# btsR – Transcriptional regulatory protein BtsR, Escherichia coli

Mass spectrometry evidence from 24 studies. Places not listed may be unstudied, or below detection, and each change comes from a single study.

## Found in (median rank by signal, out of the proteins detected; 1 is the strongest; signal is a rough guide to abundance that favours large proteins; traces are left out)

• cultured cells (Escherichia coli with Escherichia virus T7): rank 1200 of 2700 (1 study)
• cultured cells: rank 1300 of 2200 (18 studies, middle half 1200 to 1500)
• biofilm: rank 1500 of 2500 (1 study)

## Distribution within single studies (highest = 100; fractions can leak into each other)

• fractions of cultured cells: membrane vesicles 100, membrane vesicles, gradient fraction 8 98, membrane vesicles, gradient fraction 10 84, membrane vesicles, gradient fraction 11 79, down to membrane vesicles, gradient fraction 3 43

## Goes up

• human serum vs RPMI medium, 2 h [Escherichia coli clinical strain B36 cells]: 1.5-fold (n=6)
• human serum vs RPMI medium, 2 h [Escherichia coli clinical strain MS14387 cells]: 1.8-fold (n=6)

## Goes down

• norvaline added vs no addition, editing-deficient IleRS [Escherichia coli K-12 cells]: 1.7-fold (n=4)
• nitroxoline-resistant mutant M7 vs wild type [Escherichia coli ATCC 25922 grown to early stationary phase in Mueller-Hinton broth]: 1.5-fold (n=4)
• corramycin (0.125x MIC) vs DMSO [Escherichia coli ATCC 25922 cells grown in LB to early stationary phase]: 1.7-fold (n=4)
• Resc4 expression vs natural metC expression [soluble fraction of E. coli delta metC cells grown in minimal medium to stationary phase]: 2-fold (n=3)